Title: Myrosinase 4 (TGG4) in Arabidopsis thaliana

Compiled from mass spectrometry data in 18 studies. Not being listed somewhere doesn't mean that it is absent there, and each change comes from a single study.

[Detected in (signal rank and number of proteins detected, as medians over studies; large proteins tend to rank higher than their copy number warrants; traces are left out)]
- root — rank 150 of 4800 (7 studies, 24 to 1600)
- seedling — rank 1700 of 5000 (8 studies, middle half 1400 to 1900)
- whole plant — rank 1800 of 4800 (2 studies, 1300 to 2200)

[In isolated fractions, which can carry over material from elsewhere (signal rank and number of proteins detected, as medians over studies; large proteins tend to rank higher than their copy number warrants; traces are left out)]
- root, plasma membrane — rank 300 of 4800 (1 study)

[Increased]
- Arabidopsis thaliana plants | nitrogen starvation vs control with nitrogen, in atg7 knockout | 1.5× (n=4)
- Arabidopsis thaliana plants | carbon starvation vs control with carbon, in atg8 nine-gene mutant | 1.7× (n=4)

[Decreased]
- seedlings of Arabidopsis thaliana Col-0 | 150 mM NaCl for 2 days vs untreated, in Col-0 | 2.2× (n=3)
- 12-day-old Arabidopsis thaliana seedlings | snap33-1 mutant vs wild type | 2.3× (n=3)